## Proteins of the soluble fraction of Synechocystis sp. PCC 6803 across abiotic stress conditions [1-228 of 1828]

The cyanobacterium Synechocystis sp. PCC 6803 was grown under standard light and temperature or subjected to nitrogen starvation, iron deficiency, cold, heat or darkness. After bead-beating, the lysate was spun at 100,000 x g, and the supernatant was kept as the soluble fraction, holding cytoplasmic and free lumenal or periplasmic proteins. This page combines the soluble fractions from all of these conditions.

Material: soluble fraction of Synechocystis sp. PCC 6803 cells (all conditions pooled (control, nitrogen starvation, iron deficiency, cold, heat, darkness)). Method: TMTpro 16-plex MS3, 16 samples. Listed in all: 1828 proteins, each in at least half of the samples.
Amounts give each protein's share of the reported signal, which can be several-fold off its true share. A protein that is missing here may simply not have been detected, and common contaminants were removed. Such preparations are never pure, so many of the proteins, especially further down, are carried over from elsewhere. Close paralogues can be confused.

{"rank": 1, "id": "cbbL", "name": "Ribulose bisphosphate carboxylase large chain", "share (%)": 8.1}
{"rank": 2, "id": "tuf", "name": "Elongation factor Tu", "share (%)": 3.5}
{"rank": 3, "id": "cpcB", "name": "C-phycocyanin beta subunit", "share (%)": 2.7}
{"rank": 4, "id": "slr2094", "name": "D-fructose 1,6-bisphosphatase class 2/sedoheptulose 1,7-bisphosphatase", "share (%)": 2.4}
{"rank": 5, "id": "pgk", "name": "Phosphoglycerate kinase", "share (%)": 1.6}
{"rank": 6, "id": "gap2", "name": "Glyceraldehyde-3-phosphate dehydrogenase 2", "share (%)": 1.5}
{"rank": 7, "id": "hup", "name": "DNA-binding protein HU", "share (%)": 1.5}
{"rank": 8, "id": "dnaK2", "name": "Chaperone protein DnaK2", "share (%)": 1.4}
{"rank": 9, "id": "glnA", "name": "Glutamine synthetase", "share (%)": 1.3}
{"rank": 10, "id": "sll1070", "name": "transketolase", "share (%)": 1.1}
{"rank": 11, "id": "sll0359", "name": "Sll0359 protein", "share (%)": 1}
{"rank": 12, "id": "ccmK2", "name": "Carboxysome shell protein CcmK2", "share (%)": 0.97}
{"rank": 13, "id": "cpcC2", "name": "Phycobilisome 32.1 kDa linker polypeptide, phycocyanin-associated, rod 2", "share (%)": 0.96}
{"rank": 14, "id": "rpoC2", "name": "DNA-directed RNA polymerase subunit beta'", "share (%)": 0.92}
{"rank": 15, "id": "fusA", "name": "Elongation factor G 1", "share (%)": 0.88}
{"rank": 16, "id": "pnp", "name": "Polyribonucleotide nucleotidyltransferase", "share (%)": 0.82}
{"rank": 17, "id": "atpA", "name": "ATP synthase subunit alpha", "share (%)": 0.8}
{"rank": 18, "id": "sll0529", "name": "Sll0529 protein", "share (%)": 0.7}
{"rank": 19, "id": "atpD", "name": "ATP synthase subunit beta", "share (%)": 0.65}
{"rank": 20, "id": "cpcC1", "name": "Phycobilisome 32.1 kDa linker polypeptide, phycocyanin-associated, rod 1", "share (%)": 0.61}
{"rank": 21, "id": "sll1559", "name": "soluble hydrogenase 42 kD subunit", "share (%)": 0.6}
{"rank": 22, "id": "groEL1", "name": "Chaperonin GroEL 1", "share (%)": 0.59}
{"rank": 23, "id": "cmpA", "name": "Bicarbonate-binding protein CmpA", "share (%)": 0.58}
{"rank": 24, "id": "carB", "name": "Carbamoyl phosphate synthase large chain", "share (%)": 0.57}
{"rank": 25, "id": "slr1198", "name": "antioxidant protein", "share (%)": 0.54}
{"rank": 26, "id": "rpoB", "name": "DNA-directed RNA polymerase subunit beta", "share (%)": 0.52}
{"rank": 27, "id": "slr1722", "name": "inosine-5-monophosphate dehydrogenase", "share (%)": 0.51}
{"rank": 28, "id": "slr1513", "name": "Membrane-associated protein slr1513", "share (%)": 0.5}
{"rank": 29, "id": "apcB", "name": "Allophycocyanin beta chain", "share (%)": 0.5}
{"rank": 30, "id": "acnB", "name": "Aconitate hydratase B", "share (%)": 0.5}
{"rank": 31, "id": "gltS", "name": "Ferredoxin-dependent glutamate synthase 2", "share (%)": 0.49}
{"rank": 32, "id": "slr1251", "name": "Peptidyl-prolyl cis-trans isomerase slr1251", "share (%)": 0.48}
{"rank": 33, "id": "cbbS", "name": "Ribulose bisphosphate carboxylase small subunit", "share (%)": 0.47}
{"rank": 34, "id": "gnd", "name": "6-phosphogluconate dehydrogenase, decarboxylating", "share (%)": 0.45}
{"rank": 35, "id": "glgC", "name": "Glucose-1-phosphate adenylyltransferase", "share (%)": 0.45}
{"rank": 36, "id": "slr1852", "name": "unknown protein", "share (%)": 0.44}
{"rank": 37, "id": "ilvC", "name": "Ketol-acid reductoisomerase (NADP(+))", "share (%)": 0.43}
{"rank": 38, "id": "glgB", "name": "1,4-alpha-glucan branching enzyme GlgB", "share (%)": 0.42}
{"rank": 39, "id": "petE", "name": "Plastocyanin", "share (%)": 0.41}
{"rank": 40, "id": "glnB", "name": "Nitrogen regulatory protein P-II", "share (%)": 0.41}
{"rank": 41, "id": "cpcG", "name": "Phycobilisome rod-core linker polypeptide CpcG", "share (%)": 0.4}
{"rank": 42, "id": "slr1963", "name": "Orange carotenoid-binding protein", "share (%)": 0.4}
{"rank": 43, "id": "rpsE", "name": "Small ribosomal subunit protein uS5", "share (%)": 0.38}
{"rank": 44, "id": "psbO", "name": "Photosystem II extrinsic protein O", "share (%)": 0.38}
{"rank": 45, "id": "prk", "name": "Phosphoribulokinase", "share (%)": 0.38}
{"rank": 46, "id": "lexA", "name": "Transcription regulator LexA", "share (%)": 0.37}
{"rank": 47, "id": "groEL2", "name": "Chaperonin GroEL 2", "share (%)": 0.37}
{"rank": 48, "id": "gltB", "name": "Ferredoxin-dependent glutamate synthase 1", "share (%)": 0.36}
{"rank": 49, "id": "petH", "name": "Ferredoxin--NADP reductase", "share (%)": 0.35}
{"rank": 50, "id": "rpoC1", "name": "DNA-directed RNA polymerase subunit gamma", "share (%)": 0.35}
{"rank": 51, "id": "fbaA", "name": "Fructose-bisphosphate aldolase class 2", "share (%)": 0.34}
{"rank": 52, "id": "sodB", "name": "Superoxide dismutase [Fe]", "share (%)": 0.34}
{"rank": 53, "id": "sll1212", "name": "GDP-mannose 4,6-dehydratase", "share (%)": 0.33}
{"rank": 54, "id": "argC", "name": "N-acetyl-gamma-glutamyl-phosphate reductase", "share (%)": 0.33}
{"rank": 55, "id": "slr0898", "name": "ferredoxin--nitrite reductase", "share (%)": 0.31}
{"rank": 56, "id": "eno", "name": "Enolase", "share (%)": 0.31}
{"rank": 57, "id": "slr1944", "name": "periplasmic protein, function unknown", "share (%)": 0.3}
{"rank": 58, "id": "cpcA", "name": "C-phycocyanin alpha subunit", "share (%)": 0.3}
{"rank": 59, "id": "slr0453", "name": "Probable phosphoketolase", "share (%)": 0.3}
{"rank": 60, "id": "sll1621", "name": "Peroxiredoxin sll1621", "share (%)": 0.3}
{"rank": 61, "id": "sll1130", "name": "unknown protein", "share (%)": 0.29}
{"rank": 62, "id": "pgi", "name": "Glucose-6-phosphate isomerase", "share (%)": 0.28}
{"rank": 63, "id": "sir", "name": "Sulfite reductase [ferredoxin]", "share (%)": 0.28}
{"rank": 64, "id": "argG", "name": "Argininosuccinate synthase", "share (%)": 0.28}
{"rank": 65, "id": "groES", "name": "Co-chaperonin GroES", "share (%)": 0.28}
{"rank": 66, "id": "slr1855", "name": "unknown protein", "share (%)": 0.28}
{"rank": 67, "id": "ahcY", "name": "Adenosylhomocysteinase", "share (%)": 0.28}
{"rank": 68, "id": "sll1841", "name": "pyruvate dehydrogenase dihydrolipoamide acetyltransferase component (E2)", "share (%)": 0.27}
{"rank": 69, "id": "ilvE", "name": "Probable branched-chain-amino-acid aminotransferase", "share (%)": 0.27}
{"rank": 70, "id": "serA", "name": "D-3-phosphoglycerate dehydrogenase", "share (%)": 0.27}
{"rank": 71, "id": "ilvD", "name": "Dihydroxy-acid dehydratase", "share (%)": 0.27}
{"rank": 72, "id": "apcE", "name": "Phycobiliprotein ApcE", "share (%)": 0.26}
{"rank": 73, "id": "rplA", "name": "Large ribosomal subunit protein uL1", "share (%)": 0.26}
{"rank": 74, "id": "rpsN", "name": "Small ribosomal subunit protein uS14", "share (%)": 0.25}
{"rank": 75, "id": "gyrB", "name": "DNA gyrase subunit B", "share (%)": 0.25}
{"rank": 76, "id": "sll0408", "name": "Putative thylakoid lumen peptidyl-prolyl cis-trans isomerase sll0408", "share (%)": 0.25}
{"rank": 77, "id": "sat", "name": "Sulfate adenylyltransferase", "share (%)": 0.25}
{"rank": 78, "id": "rpsD", "name": "Small ribosomal subunit protein uS4", "share (%)": 0.24}
{"rank": 79, "id": "purH", "name": "Bifunctional purine biosynthesis protein PurH", "share (%)": 0.24}
{"rank": 80, "id": "glmS", "name": "Glutamine--fructose-6-phosphate aminotransferase [isomerizing]", "share (%)": 0.24}
{"rank": 81, "id": "hisD", "name": "Histidinol dehydrogenase", "share (%)": 0.24}
{"rank": 82, "id": "slr1020", "name": "sulfolipid biosynthesis protein SqdB", "share (%)": 0.24}
{"rank": 83, "id": "rplB", "name": "Large ribosomal subunit protein uL2", "share (%)": 0.23}
{"rank": 84, "id": "gyrA", "name": "DNA gyrase subunit A", "share (%)": 0.23}
{"rank": 85, "id": "ssl2874", "name": "Putative regulatory protein ssl2874", "share (%)": 0.23}
{"rank": 86, "id": "efp", "name": "Elongation factor P", "share (%)": 0.22}
{"rank": 87, "id": "slr1322", "name": "Metalloprotease slr1322", "share (%)": 0.22}
{"rank": 88, "id": "sll0576", "name": "putative sugar-nucleotide epimerase/dehydratease", "share (%)": 0.22}
{"rank": 89, "id": "rpsC", "name": "Small ribosomal subunit protein uS3", "share (%)": 0.22}
{"rank": 90, "id": "zwf", "name": "Glucose-6-phosphate 1-dehydrogenase", "share (%)": 0.21}
{"rank": 91, "id": "slr1751", "name": "periplasmic carboxyl-terminal protease", "share (%)": 0.21}
{"rank": 92, "id": "rplO", "name": "Large ribosomal subunit protein uL15", "share (%)": 0.21}
{"rank": 93, "id": "glgP", "name": "Glycogen phosphorylase", "share (%)": 0.21}
{"rank": 94, "id": "murF", "name": "UDP-N-acetylmuramoyl-tripeptide--D-alanyl-D-alanine ligase", "share (%)": 0.2}
{"rank": 95, "id": "icd", "name": "Isocitrate dehydrogenase [NADP]", "share (%)": 0.2}
{"rank": 96, "id": "lpdA", "name": "Dihydrolipoyl dehydrogenase", "share (%)": 0.2}
{"rank": 97, "id": "rps1b", "name": "Small ribosomal subunit protein bS1B", "share (%)": 0.2}
{"rank": 98, "id": "aspS", "name": "Aspartate--tRNA(Asp/Asn) ligase", "share (%)": 0.2}
{"rank": 99, "id": "rpsJ", "name": "Small ribosomal subunit protein uS10", "share (%)": 0.19}
{"rank": 100, "id": "rplI", "name": "Large ribosomal subunit protein bL9", "share (%)": 0.19}
{"rank": 101, "id": "hemL", "name": "Glutamate-1-semialdehyde 2,1-aminomutase", "share (%)": 0.19}
{"rank": 102, "id": "slr1367", "name": "glycogen phosphorylase", "share (%)": 0.18}
{"rank": 103, "id": "tig", "name": "Trigger factor", "share (%)": 0.18}
{"rank": 104, "id": "psbV", "name": "Photosystem II extrinsic protein V", "share (%)": 0.18}
{"rank": 105, "id": "sll1981", "name": "acetolactate synthase", "share (%)": 0.18}
{"rank": 106, "id": "sll0726", "name": "phosphoglucomutase", "share (%)": 0.18}
{"rank": 107, "id": "ppa", "name": "Inorganic pyrophosphatase", "share (%)": 0.18}
{"rank": 108, "id": "dnaK1", "name": "Chaperone protein dnaK1", "share (%)": 0.18}
{"rank": 109, "id": "rplN", "name": "Large ribosomal subunit protein uL14", "share (%)": 0.17}
{"rank": 110, "id": "sll1784", "name": "periplasmic protein, function unknown", "share (%)": 0.17}
{"rank": 111, "id": "rpoA", "name": "DNA-directed RNA polymerase subunit alpha", "share (%)": 0.17}
{"rank": 112, "id": "dfa1", "name": "Diflavin flavoprotein A 1", "share (%)": 0.17}
{"rank": 113, "id": "purA", "name": "Adenylosuccinate synthetase", "share (%)": 0.17}
{"rank": 114, "id": "slr1617", "name": "similar to UDP-glucose 4-epimerase", "share (%)": 0.17}
{"rank": 115, "id": "tal", "name": "Transaldolase", "share (%)": 0.16}
{"rank": 116, "id": "gabD", "name": "Probable succinate-semialdehyde dehydrogenase [NADP(+)]", "share (%)": 0.16}
{"rank": 117, "id": "leuC", "name": "3-isopropylmalate dehydratase large subunit", "share (%)": 0.16}
{"rank": 118, "id": "fabI", "name": "Enoyl-[acyl-carrier-protein] reductase [NADH] FabI", "share (%)": 0.16}
{"rank": 119, "id": "rplF", "name": "Large ribosomal subunit protein uL6", "share (%)": 0.16}
{"rank": 120, "id": "metH", "name": "Methionine synthase", "share (%)": 0.16}
{"rank": 121, "id": "petF", "name": "Ferredoxin-1", "share (%)": 0.16}
{"rank": 122, "id": "apcA", "name": "Allophycocyanin alpha chain", "share (%)": 0.16}
{"rank": 123, "id": "topA", "name": "DNA topoisomerase 1", "share (%)": 0.16}
{"rank": 124, "id": "rplW", "name": "Large ribosomal subunit protein uL23", "share (%)": 0.15}
{"rank": 125, "id": "rplV", "name": "Large ribosomal subunit protein uL22", "share (%)": 0.15}
{"rank": 126, "id": "leuA", "name": "2-isopropylmalate synthase", "share (%)": 0.15}
{"rank": 127, "id": "pepA", "name": "Probable cytosol aminopeptidase", "share (%)": 0.15}
{"rank": 128, "id": "dxr", "name": "1-deoxy-D-xylulose 5-phosphate reductoisomerase", "share (%)": 0.15}
{"rank": 129, "id": "purL", "name": "Phosphoribosylformylglycinamidine synthase subunit PurL", "share (%)": 0.14}
{"rank": 130, "id": "sll0227", "name": "Probable peptidyl-prolyl cis-trans isomerase sll0227", "share (%)": 0.14}
{"rank": 131, "id": "rpsG", "name": "Small ribosomal subunit protein uS7", "share (%)": 0.14}
{"rank": 132, "id": "slr1409", "name": "WD repeat-containing protein slr1409", "share (%)": 0.14}
{"rank": 133, "id": "argZ", "name": "Bifunctional arginine dihydrolase/ornithine cyclodeaminase ArgZ", "share (%)": 0.14}
{"rank": 134, "id": "cphA", "name": "Cyanophycin synthetase", "share (%)": 0.14}
{"rank": 135, "id": "dapL", "name": "LL-diaminopimelate aminotransferase", "share (%)": 0.14}
{"rank": 136, "id": "pheT", "name": "Phenylalanine--tRNA ligase beta subunit", "share (%)": 0.14}
{"rank": 137, "id": "hemF", "name": "Oxygen-dependent coproporphyrinogen-III oxidase", "share (%)": 0.14}
{"rank": 138, "id": "rpsI", "name": "Small ribosomal subunit protein uS9", "share (%)": 0.14}
{"rank": 139, "id": "rplE", "name": "Large ribosomal subunit protein uL5", "share (%)": 0.14}
{"rank": 140, "id": "rpsB", "name": "Small ribosomal subunit protein uS2", "share (%)": 0.14}
{"rank": 141, "id": "cynS", "name": "Cyanate hydratase", "share (%)": 0.14}
{"rank": 142, "id": "gatB", "name": "Aspartyl/glutamyl-tRNA(Asn/Gln) amidotransferase subunit B", "share (%)": 0.13}
{"rank": 143, "id": "slr0559", "name": "periplasmic binding protein of ABC transporter for natural amino acids", "share (%)": 0.13}
{"rank": 144, "id": "pyrG", "name": "CTP synthase", "share (%)": 0.13}
{"rank": 145, "id": "guaA", "name": "GMP synthase [glutamine-hydrolyzing]", "share (%)": 0.13}
{"rank": 146, "id": "slr0447", "name": "periplasmic protein, ABC-type urea transport system substrate-binding protein", "share (%)": 0.13}
{"rank": 147, "id": "rpsL", "name": "Small ribosomal subunit protein uS12", "share (%)": 0.13}
{"rank": 148, "id": "acpP", "name": "Acyl carrier protein", "share (%)": 0.13}
{"rank": 149, "id": "ileS", "name": "Isoleucine--tRNA ligase", "share (%)": 0.13}
{"rank": 150, "id": "sll0293", "name": "unknown protein", "share (%)": 0.13}
{"rank": 151, "id": "cpcD", "name": "Phycobilisome 8.9 kDa linker polypeptide, phycocyanin-associated, rod", "share (%)": 0.13}
{"rank": 152, "id": "slr1342", "name": "Slr1342 protein", "share (%)": 0.13}
{"rank": 153, "id": "sll1721", "name": "pyruvate dehydrogenase E1 component, beta subunit", "share (%)": 0.13}
{"rank": 154, "id": "sll0735", "name": "Sll0735 protein", "share (%)": 0.13}
{"rank": 155, "id": "tsf", "name": "Elongation factor Ts", "share (%)": 0.13}
{"rank": 156, "id": "metK", "name": "S-adenosylmethionine synthase", "share (%)": 0.13}
{"rank": 157, "id": "fusB", "name": "Elongation factor G 2", "share (%)": 0.13}
{"rank": 158, "id": "rplD", "name": "Large ribosomal subunit protein uL4", "share (%)": 0.13}
{"rank": 159, "id": "purD", "name": "Phosphoribosylamine--glycine ligase", "share (%)": 0.13}
{"rank": 160, "id": "asnS", "name": "Asparagine--tRNA ligase", "share (%)": 0.13}
{"rank": 161, "id": "ssb", "name": "Single-stranded DNA-binding protein 1", "share (%)": 0.13}
{"rank": 162, "id": "slr1407", "name": "unknown protein", "share (%)": 0.12}
{"rank": 163, "id": "slr1410", "name": "Uncharacterized WD repeat-containing protein slr1410", "share (%)": 0.12}
{"rank": 164, "id": "sll0173", "name": "virginiamycin B hydrolase, periplasmic protein", "share (%)": 0.12}
{"rank": 165, "id": "katG", "name": "Catalase-peroxidase", "share (%)": 0.12}
{"rank": 166, "id": "slr1233", "name": "succinate dehydrogenase flavoprotein subunit", "share (%)": 0.12}
{"rank": 167, "id": "rplX", "name": "Large ribosomal subunit protein uL24", "share (%)": 0.12}
{"rank": 168, "id": "rplC", "name": "Large ribosomal subunit protein uL3", "share (%)": 0.12}
{"rank": 169, "id": "apcD", "name": "Allophycocyanin subunit alpha-B", "share (%)": 0.12}
{"rank": 170, "id": "secA", "name": "Protein translocase subunit SecA", "share (%)": 0.12}
{"rank": 171, "id": "ccmM", "name": "Carboxysome assembly protein CcmM", "share (%)": 0.12}
{"rank": 172, "id": "leuS", "name": "Leucine--tRNA ligase", "share (%)": 0.12}
{"rank": 173, "id": "dapF", "name": "Diaminopimelate epimerase", "share (%)": 0.12}
{"rank": 174, "id": "rpsK", "name": "Small ribosomal subunit protein uS11", "share (%)": 0.12}
{"rank": 175, "id": "nrtA", "name": "Nitrate/nitrite binding protein NrtA", "share (%)": 0.12}
{"rank": 176, "id": "sll0430", "name": "HtpG, heat shock protein 90, molecular chaperone", "share (%)": 0.12}
{"rank": 177, "id": "sll0712", "name": "cysteine synthase", "share (%)": 0.12}
{"rank": 178, "id": "glgA1", "name": "Glycogen synthase 1", "share (%)": 0.12}
{"rank": 179, "id": "sll1343", "name": "aminopeptidase", "share (%)": 0.12}
{"rank": 180, "id": "gdhA", "name": "NADP-specific glutamate dehydrogenase", "share (%)": 0.11}
{"rank": 181, "id": "ccmK1", "name": "Carboxysome shell protein CcmK1", "share (%)": 0.11}
{"rank": 182, "id": "rpmI", "name": "Large ribosomal subunit protein bL35", "share (%)": 0.11}
{"rank": 183, "id": "psaA", "name": "Photosystem I P700 chlorophyll a apoprotein A1", "share (%)": 0.11}
{"rank": 184, "id": "psb28", "name": "Photosystem II reaction center Psb28 protein", "share (%)": 0.11}
{"rank": 185, "id": "ndhI", "name": "NAD(P)H-quinone oxidoreductase subunit I", "share (%)": 0.11}
{"rank": 186, "id": "kaiC3", "name": "Circadian clock protein KaiC3", "share (%)": 0.11}
{"rank": 187, "id": "slr1761", "name": "FKBP-type peptidyl-prolyl cis-trans isomerase, periplasmic protein", "share (%)": 0.11}
{"rank": 188, "id": "gatA", "name": "Glutamyl-tRNA(Gln) amidotransferase subunit A", "share (%)": 0.11}
{"rank": 189, "id": "clpR", "name": "Putative ATP-dependent Clp protease proteolytic subunit-like", "share (%)": 0.11}
{"rank": 190, "id": "gap1", "name": "Glyceraldehyde-3-phosphate dehydrogenase 1", "share (%)": 0.11}
{"rank": 191, "id": "rpsM", "name": "Small ribosomal subunit protein uS13", "share (%)": 0.11}
{"rank": 192, "id": "thrS", "name": "Threonine--tRNA ligase", "share (%)": 0.11}
{"rank": 193, "id": "acsA", "name": "Acetyl-coenzyme A synthetase", "share (%)": 0.11}
{"rank": 194, "id": "sll1314", "name": "putative C4-dicarboxylase binding protein, periplasmic protein", "share (%)": 0.11}
{"rank": 195, "id": "grpE", "name": "Protein GrpE", "share (%)": 0.11}
{"rank": 196, "id": "slr1857", "name": "isoamylase", "share (%)": 0.11}
{"rank": 197, "id": "slr0825", "name": "probable peptidase", "share (%)": 0.1}
{"rank": 198, "id": "pyk1", "name": "Pyruvate kinase 1", "share (%)": 0.1}
{"rank": 199, "id": "rpsQ", "name": "Small ribosomal subunit protein uS17", "share (%)": 0.1}
{"rank": 200, "id": "frr", "name": "Ribosome-recycling factor", "share (%)": 0.1}
{"rank": 201, "id": "aroA", "name": "3-phosphoshikimate 1-carboxyvinyltransferase", "share (%)": 0.1}
{"rank": 202, "id": "rpsR", "name": "Small ribosomal subunit protein bS18", "share (%)": 0.1}
{"rank": 203, "id": "infC", "name": "Translation initiation factor IF-3", "share (%)": 0.1}
{"rank": 204, "id": "sll1785", "name": "periplasmic protein, function unknown", "share (%)": 0.1}
{"rank": 205, "id": "proS", "name": "Proline--tRNA ligase", "share (%)": 0.099}
{"rank": 206, "id": "lysA", "name": "Diaminopimelate decarboxylase", "share (%)": 0.099}
{"rank": 207, "id": "sll1027", "name": "NADH-dependent glutamate synthase small subunit", "share (%)": 0.098}
{"rank": 208, "id": "ureC", "name": "Urease subunit alpha", "share (%)": 0.097}
{"rank": 209, "id": "sll1307", "name": "periplasmic protein, function unknown", "share (%)": 0.097}
{"rank": 210, "id": "rplT", "name": "Large ribosomal subunit protein bL20", "share (%)": 0.097}
{"rank": 211, "id": "argJ", "name": "Arginine biosynthesis bifunctional protein ArgJ", "share (%)": 0.097}
{"rank": 212, "id": "slr1619", "name": "Slr1619 protein", "share (%)": 0.097}
{"rank": 213, "id": "sll0020", "name": "ATP-dependent Clp protease ATPase subunit", "share (%)": 0.096}
{"rank": 214, "id": "slr0600", "name": "NADP-thioredoxin reductase", "share (%)": 0.096}
{"rank": 215, "id": "sll1536", "name": "molybdopterin biosynthesis MoeB protein", "share (%)": 0.095}
{"rank": 216, "id": "alaS", "name": "Alanine--tRNA ligase", "share (%)": 0.095}
{"rank": 217, "id": "slr1140", "name": "DegT/DnrJ/EryC1/StrS family protein", "share (%)": 0.094}
{"rank": 218, "id": "slr0193", "name": "RNA-binding protein", "share (%)": 0.093}
{"rank": 219, "id": "sll0822", "name": "Sll0822 protein", "share (%)": 0.092}
{"rank": 220, "id": "sll1089", "name": "periplasmic protein, function unknown", "share (%)": 0.09}
{"rank": 221, "id": "ssl2595", "name": "Ssl2595 protein", "share (%)": 0.09}
{"rank": 222, "id": "ppc", "name": "Phosphoenolpyruvate carboxylase", "share (%)": 0.09}
{"rank": 223, "id": "slr0288", "name": "glutamate--ammonia ligase", "share (%)": 0.09}
{"rank": 224, "id": "opcA", "name": "Putative OxPP cycle protein OpcA", "share (%)": 0.09}
{"rank": 225, "id": "trxA", "name": "Thioredoxin", "share (%)": 0.089}
{"rank": 226, "id": "slr0001", "name": "Slr0001 protein", "share (%)": 0.089}
{"rank": 227, "id": "dfa3", "name": "Putative diflavin flavoprotein A 3", "share (%)": 0.089}
{"rank": 228, "id": "phaB", "name": "Acetoacetyl-CoA reductase", "share (%)": 0.088}

The Rubisco large subunit leads by a wide margin, followed by elongation factor Tu, phycocyanin and Calvin–Benson cycle enzymes such as the bifunctional fructose/sedoheptulose bisphosphatase, phosphoglycerate kinase and GAPDH. Glutamine synthetase and the PII signalling protein reflect nitrogen assimilation. Phycobilisome subunits and linkers appear here because phycobilisomes detach easily from thylakoids during lysis.